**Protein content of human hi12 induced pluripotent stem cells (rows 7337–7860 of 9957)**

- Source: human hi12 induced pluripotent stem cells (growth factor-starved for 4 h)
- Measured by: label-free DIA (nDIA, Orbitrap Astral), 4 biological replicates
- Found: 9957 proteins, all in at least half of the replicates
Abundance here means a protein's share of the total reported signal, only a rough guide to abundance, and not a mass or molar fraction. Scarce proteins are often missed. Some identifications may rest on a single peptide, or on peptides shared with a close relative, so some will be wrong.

LRP5: 6.7 ppm; RAB3A: 6.7 ppm; TAF9B: 6.7 ppm; LTBP1: 6.7 ppm; GZF1: 6.7 ppm; PPP1R13B: 6.7 ppm; TECPR2: 6.6 ppm; DIP2C: 6.6 ppm; MARVELD3: 6.6 ppm; H2BC18/H2BC9: 6.6 ppm; TEDC1: 6.6 ppm; MGAT5B: 6.6 ppm; FAM53C: 6.6 ppm; SYDE1: 6.6 ppm; APOBEC3C: 6.6 ppm; TMEM92: 6.6 ppm; PLEKHA7: 6.6 ppm; ANKRD49: 6.6 ppm; MTNAP1: 6.6 ppm; PHACTR2: 6.6 ppm; MLXIP: 6.6 ppm.
MSRB2: 6.6 ppm; PHF12: 6.6 ppm; SALL3: 6.6 ppm; GPATCH2: 6.6 ppm; STYX: 6.6 ppm; BMP2K: 6.6 ppm; CAMKMT: 6.6 ppm; DEGS1: 6.6 ppm; SGMS1: 6.6 ppm; SLC43A1: 6.6 ppm; DGLUCY: 6.6 ppm; GPSM1: 6.6 ppm; POLI: 6.6 ppm; MYO1G: 6.6 ppm; MARF1: 6.6 ppm; CWC25: 6.6 ppm; LYSMD3: 6.6 ppm; FZD2: 6.6 ppm; TTC39B: 6.6 ppm; TMEM181: 6.5 ppm; RAB1C: 6.5 ppm.
SLIT3: 6.5 ppm; ACP6: 6.5 ppm; ADAT1: 6.5 ppm; CNBP: 6.5 ppm; COLGALT2: 6.5 ppm; ARID4A: 6.5 ppm; IFT88: 6.5 ppm; VASH2: 6.5 ppm; MLX: 6.5 ppm; CPZ: 6.5 ppm; MYBL2: 6.5 ppm; COX14: 6.5 ppm; GPR108: 6.5 ppm; TSPAN14: 6.5 ppm; SEC11C: 6.5 ppm; RAB11FIP5: 6.5 ppm; FAM117A: 6.5 ppm; RAB2B: 6.5 ppm; RDH10: 6.5 ppm; PADI2: 6.5 ppm; TRHDE: 6.5 ppm.
CENPK: 6.5 ppm; DPP4: 6.5 ppm; MAMDC2: 6.5 ppm; HSD11B2: 6.5 ppm; GRK5: 6.5 ppm; SNX16: 6.5 ppm; SP110: 6.5 ppm; NDRG4: 6.5 ppm; RIPOR1: 6.5 ppm; TDRD7: 6.5 ppm; NCKAP1L: 6.5 ppm; SARG: 6.4 ppm; WNK3: 6.4 ppm; TNFAIP8: 6.4 ppm; USP54: 6.4 ppm; ANTXR2: 6.4 ppm; VEGFA: 6.4 ppm; MAP1A: 6.4 ppm; ZNF185: 6.4 ppm; VGF: 6.4 ppm; GNPTG: 6.4 ppm.
MET: 6.4 ppm; ZDHHC7: 6.4 ppm; AMPD3: 6.4 ppm; UEVLD: 6.4 ppm; CRACD: 6.4 ppm; ACD: 6.4 ppm; TNRC6A: 6.4 ppm; RAB28: 6.4 ppm; CNTRL: 6.4 ppm; GCAT: 6.4 ppm; NBEAL1: 6.4 ppm; BAP1: 6.4 ppm; PPP4R4: 6.4 ppm; PANX2: 6.4 ppm; ZNF516: 6.4 ppm; CDC42EP3: 6.4 ppm; TSC22D2: 6.4 ppm; NMI: 6.4 ppm; ZC3H12C: 6.4 ppm; ZNF830: 6.4 ppm; REL: 6.4 ppm.
DMXL2: 6.4 ppm; IFIT1: 6.3 ppm; ABTB3: 6.3 ppm; DTD2: 6.3 ppm; DHRSX: 6.3 ppm; GRAMD4: 6.3 ppm; PDE7A: 6.3 ppm; BTD: 6.3 ppm; TRO: 6.3 ppm; XYLT2: 6.3 ppm; ZNRF1: 6.3 ppm; FBXW9: 6.3 ppm; SLC37A4: 6.3 ppm; CDCA7: 6.3 ppm; NEURL4: 6.3 ppm; MOB3B: 6.3 ppm; PSMB10: 6.3 ppm; STEAP2: 6.3 ppm; DENND4B: 6.3 ppm; SEPSECS: 6.3 ppm; DTNB: 6.3 ppm.
APBA1: 6.3 ppm; ZNF587B: 6.3 ppm; PLXND1: 6.3 ppm; PPFIA3: 6.3 ppm; DBNDD1: 6.3 ppm; USP44: 6.3 ppm; CNNM2: 6.3 ppm; RYBP: 6.3 ppm; MNT: 6.3 ppm; METTL25: 6.3 ppm; IFIT3: 6.3 ppm; OBI1: 6.3 ppm; TEK: 6.3 ppm; RNPC3: 6.3 ppm; SLC2A4: 6.3 ppm; MCM9: 6.2 ppm; CLYBL: 6.2 ppm; BLTP1: 6.2 ppm; NEU3: 6.2 ppm; VHL: 6.2 ppm; EMC9: 6.2 ppm.
PDE3B: 6.2 ppm; CNTNAP1: 6.2 ppm; RBM41: 6.2 ppm; FABP6: 6.2 ppm; COMTD1: 6.2 ppm; PKD1: 6.2 ppm; POMGNT2: 6.2 ppm; ZKSCAN8: 6.2 ppm; MND1: 6.2 ppm; LAMA4: 6.2 ppm; PIAS1: 6.2 ppm; DISP2: 6.2 ppm; ARHGEF9: 6.2 ppm; ANKRD13A: 6.2 ppm; SAP30L: 6.2 ppm; HDAC8: 6.2 ppm; LIMK1: 6.2 ppm; PLCB2: 6.2 ppm; KAT6A: 6.2 ppm; BOK: 6.2 ppm; GARRE1: 6.2 ppm.
GPBP1: 6.2 ppm; PRXL2C: 6.2 ppm; FURIN: 6.2 ppm; PECR: 6.2 ppm; USP20: 6.2 ppm; ZNF483: 6.1 ppm; BRWD3: 6.1 ppm; SH2D3A: 6.1 ppm; ARHGAP27: 6.1 ppm; RILPL1: 6.1 ppm; KLHDC3: 6.1 ppm; ERVMER34-1: 6.1 ppm; NDUFAF6: 6.1 ppm; SNRPB: 6.1 ppm; ZSCAN21: 6.1 ppm; TTC31: 6.1 ppm; KDM8: 6.1 ppm; TAF5L: 6.1 ppm; CETN3: 6.1 ppm; CHN1: 6.1 ppm; PPP1R35: 6.1 ppm.
CHST10: 6.1 ppm; CLCN5: 6.1 ppm; SNAPC2: 6.1 ppm; GABRA3: 6.1 ppm; FBXO11: 6.1 ppm; CLCN4: 6.1 ppm; ST7: 6.1 ppm; DENND1A: 6.1 ppm; KDM1B: 6.1 ppm; CCDC125: 6.1 ppm; GNPTAB: 6.1 ppm; MAFF: 6.1 ppm; DOP1A: 6.1 ppm; PTOV1: 6.1 ppm; SENP8: 6.1 ppm; ARHGEF26: 6.1 ppm; PRICKLE3: 6.1 ppm; TUBGCP5: 6.1 ppm; UQCC6: 6.1 ppm; JADE3: 6.1 ppm; GP1BA: 6.1 ppm.
RIMS4: 6.1 ppm; SLC1A4: 6 ppm; ESCO2: 6 ppm; ZNF850: 6 ppm; SH3BGR: 6 ppm; STK17A: 6 ppm; LRG1: 6 ppm; MKNK1: 6 ppm; APBB2: 6 ppm; CEBPB: 6 ppm; RNF149: 6 ppm; SOX13: 6 ppm; ATAT1: 6 ppm; MEA1: 6 ppm; CLN3: 6 ppm; KHNYN: 6 ppm; GGT7: 6 ppm; CTTNBP2: 6 ppm; GRAMD2B: 6 ppm; C6orf89: 6 ppm; TRAF7: 6 ppm.
PJA1: 6 ppm; MANEA: 6 ppm; ABHD17A: 6 ppm; NUDT19: 6 ppm; CHPT1: 6 ppm; POC1A: 6 ppm; PIF1: 6 ppm; OSBPL6: 6 ppm; CA3: 6 ppm; TIMM10B: 6 ppm; TMEM223: 6 ppm; BACH1: 6 ppm; PKN3: 6 ppm; BRSK2: 6 ppm; TNFRSF10A: 6 ppm; TEAD3: 6 ppm; MIDEAS: 6 ppm; RAB33A: 6 ppm; MTFR1: 6 ppm; DOCK11: 6 ppm; LINGO1: 6 ppm.
MXRA8: 6 ppm; NANOGP8: 6 ppm; SLC11A2: 6 ppm; SNRNP48: 5.9 ppm; COL6A3: 5.9 ppm; PCNX3: 5.9 ppm; SLC6A15: 5.9 ppm; MOCOS: 5.9 ppm; CC2D2A: 5.9 ppm; OXSM: 5.9 ppm; KPTN: 5.9 ppm; FRRS1: 5.9 ppm; ITFG2: 5.9 ppm; YY1AP1: 5.9 ppm; ANKLE1: 5.9 ppm; ABAT: 5.9 ppm; MLPH: 5.9 ppm; MARVELD2: 5.9 ppm; RALGAPA2: 5.9 ppm; PPP1R12B: 5.9 ppm; TBC1D16: 5.9 ppm.
B4GALT6: 5.9 ppm; ACSL5: 5.9 ppm; CREG1: 5.9 ppm; FAN1: 5.9 ppm; VKORC1: 5.9 ppm; ALKBH2: 5.9 ppm; TMEM231: 5.9 ppm; FPGT: 5.8 ppm; GLI2: 5.8 ppm; DENND2B: 5.8 ppm; SPP1: 5.8 ppm; E2F6: 5.8 ppm; JMJD4: 5.8 ppm; ZBTB12: 5.8 ppm; ING2: 5.8 ppm; TMEM238: 5.8 ppm; LAMA2: 5.8 ppm; FAM171A2: 5.8 ppm; ATG4C: 5.8 ppm; SNAP47: 5.8 ppm; SENP6: 5.8 ppm.
ZNF430: 5.8 ppm; ERICH5: 5.8 ppm; GPR143: 5.8 ppm; GALNT6: 5.8 ppm; ZNF90: 5.8 ppm; TNKS: 5.8 ppm; MIF4GD: 5.8 ppm; ROMO1: 5.8 ppm; PRSS23: 5.8 ppm; AURKC: 5.8 ppm; ST7L: 5.8 ppm; CA8: 5.8 ppm; GPN2: 5.8 ppm; ZNF282: 5.8 ppm; MAT1A: 5.8 ppm; CADM2: 5.8 ppm; ZNF423: 5.8 ppm; TRIM13: 5.8 ppm; SH3BP5L: 5.8 ppm; RGL3: 5.8 ppm; C2orf68: 5.8 ppm.
CEP78: 5.8 ppm; HPSE: 5.7 ppm; GID4: 5.7 ppm; TLCD1: 5.7 ppm; ZNG1C/ZNG1E: 5.7 ppm; TTC7A: 5.7 ppm; MTMR3: 5.7 ppm; CACHD1: 5.7 ppm; CASP9: 5.7 ppm; FAM76B: 5.7 ppm; SERINC5: 5.7 ppm; SLC2A6: 5.7 ppm; PRDM15: 5.7 ppm; LZTS1: 5.7 ppm; TBC1D7: 5.7 ppm; NCOA3: 5.7 ppm; MSL3: 5.7 ppm; TSPAN6: 5.7 ppm; BRMS1L: 5.7 ppm; CHST4: 5.7 ppm; KLHL18: 5.7 ppm.
LZTS2: 5.7 ppm; EPHA3: 5.7 ppm; TIGD2: 5.7 ppm; ZNF358: 5.7 ppm; FNDC1: 5.7 ppm; STRADA: 5.7 ppm; CTDSP1: 5.7 ppm; CNKSR1: 5.7 ppm; ZNF770: 5.7 ppm; BLOC1S6: 5.6 ppm; CENPN: 5.6 ppm; RSPRY1: 5.6 ppm; ITFG1: 5.6 ppm; KCNN2: 5.6 ppm; RBM23: 5.6 ppm; TMEM59: 5.6 ppm; XKR8: 5.6 ppm; ZBTB7B: 5.6 ppm; EMB: 5.6 ppm; PRELID1: 5.6 ppm; TMEM185B: 5.6 ppm.
ACVR1B: 5.6 ppm; KCNN3: 5.6 ppm; CD82: 5.6 ppm; CYREN: 5.6 ppm; PPP1R9B: 5.6 ppm; STARD3: 5.6 ppm; FAM210B: 5.6 ppm; CHST2: 5.6 ppm; LHFPL2: 5.6 ppm; ACAP3: 5.6 ppm; PLSCR1: 5.6 ppm; FBXO17: 5.6 ppm; MFSD12: 5.6 ppm; BCAR3: 5.6 ppm; FGFR1: 5.6 ppm; FRMD4A: 5.6 ppm; SUSD5: 5.6 ppm; DGCR2: 5.6 ppm; RNF10: 5.6 ppm; MAGI3: 5.6 ppm; SLAIN1: 5.6 ppm.
STON2: 5.6 ppm; ZCCHC7: 5.6 ppm; INHBE: 5.6 ppm; RTEL1: 5.6 ppm; PLCL2: 5.6 ppm; SAMD4A: 5.6 ppm; FERRY3: 5.5 ppm; CHD6: 5.5 ppm; DNAL1: 5.5 ppm; MYC: 5.5 ppm; RAD9A: 5.5 ppm; B3GNT2: 5.5 ppm; HECW1: 5.5 ppm; TMEM248: 5.5 ppm; CAV2: 5.5 ppm; GATA2: 5.5 ppm; CEP295: 5.5 ppm; ACTMAP: 5.5 ppm; PRDM2: 5.5 ppm; HID1: 5.5 ppm; DYNLT2B: 5.5 ppm.
FARP2: 5.5 ppm; NATD1: 5.5 ppm; PLPP1: 5.5 ppm; SLC25A36: 5.5 ppm; SLC35B1: 5.5 ppm; SNAPC3: 5.5 ppm; ZFYVE21: 5.5 ppm; TCF4: 5.5 ppm; ABRAXAS1: 5.5 ppm; SMIM8: 5.5 ppm; DBF4: 5.5 ppm; CCDC28A: 5.5 ppm; ZNF738: 5.5 ppm; TATDN3: 5.5 ppm; ZSCAN25: 5.5 ppm; PDK2: 5.5 ppm; FANCB: 5.5 ppm; HECA: 5.4 ppm; CCDC120: 5.4 ppm; ORMDL3: 5.4 ppm; AMACR: 5.4 ppm.
ATXN7L2: 5.4 ppm; TAF4B: 5.4 ppm; PEX7: 5.4 ppm; CCDC126: 5.4 ppm; DNAJC12: 5.4 ppm; WASHC2C: 5.4 ppm; CEP152: 5.4 ppm; ZNF362: 5.4 ppm; CCDC71: 5.4 ppm; DNAJB9: 5.4 ppm; A1BG: 5.4 ppm; CSNK1A1L: 5.4 ppm; UBL3: 5.4 ppm; BORCS8: 5.4 ppm; DCAF5: 5.4 ppm; ECHDC3: 5.4 ppm; CENPVL1/CENPVL2: 5.4 ppm; DNAJC18: 5.4 ppm; DNAJC14: 5.4 ppm; CCDC14: 5.4 ppm; ANKRD46: 5.4 ppm.
NCOA7: 5.4 ppm; ZNF136: 5.4 ppm; RLIM: 5.4 ppm; PMAIP1: 5.4 ppm; ZNF140: 5.4 ppm; N4BP3: 5.4 ppm; PIM1: 5.4 ppm; PARP9: 5.4 ppm; TADA2A: 5.4 ppm; GAB2: 5.4 ppm; NLGN4Y: 5.4 ppm; VWA1: 5.4 ppm; SOS2: 5.4 ppm; DCAF4: 5.3 ppm; CAMKK1: 5.3 ppm; RP9: 5.3 ppm; AKIRIN1: 5.3 ppm; TRIM14: 5.3 ppm; SCAI: 5.3 ppm; MON1B: 5.3 ppm; BMPR1A: 5.3 ppm.
SYT11: 5.3 ppm; PLAU: 5.3 ppm; ZNF608: 5.3 ppm; ZNF544: 5.3 ppm; POC5: 5.3 ppm; SNX25: 5.3 ppm; ACSM3: 5.3 ppm; INO80B: 5.3 ppm; CMTR2: 5.3 ppm; ZFAND2B: 5.3 ppm; CCDC77: 5.3 ppm; ARHGEF17: 5.3 ppm; THUMPD2: 5.3 ppm; AKAP10: 5.3 ppm; SPEG: 5.3 ppm; SLC38A9: 5.3 ppm; COL11A1: 5.3 ppm; CDK14: 5.3 ppm; CPLX1: 5.3 ppm; APBA3: 5.3 ppm; PIK3R3: 5.3 ppm.
TMEM102: 5.3 ppm; ASTE1: 5.3 ppm; MAGEA8: 5.3 ppm; SOX12: 5.3 ppm; RASSF3: 5.3 ppm; KIFC3: 5.3 ppm; ZBED5: 5.3 ppm; SIPA1L2: 5.3 ppm; LRP8: 5.3 ppm; TTYH3: 5.3 ppm; GNG3: 5.2 ppm; METTL18: 5.2 ppm; CCPG1: 5.2 ppm; FAM98C: 5.2 ppm; ARHGEF35: 5.2 ppm; TRAPPC9: 5.2 ppm; KRT9: 5.2 ppm; IFT22: 5.2 ppm; GANC: 5.2 ppm; ZNF585B: 5.2 ppm; ADARB1: 5.2 ppm.
TET1: 5.2 ppm; TEDC2: 5.2 ppm; DNAJC25: 5.2 ppm; MRGPRF: 5.2 ppm; RNF34: 5.2 ppm; CDK18: 5.2 ppm; PCDH7: 5.2 ppm; SELENOW: 5.2 ppm; HSPB8: 5.2 ppm; SLC6A9: 5.2 ppm; OGG1: 5.2 ppm; PDZRN3: 5.2 ppm; TUBD1: 5.2 ppm; SLFN13: 5.2 ppm; MLF1: 5.2 ppm; C5orf24: 5.2 ppm; ZNF195: 5.2 ppm; RAC3: 5.2 ppm; PACC1: 5.2 ppm; MMP24OS: 5.2 ppm.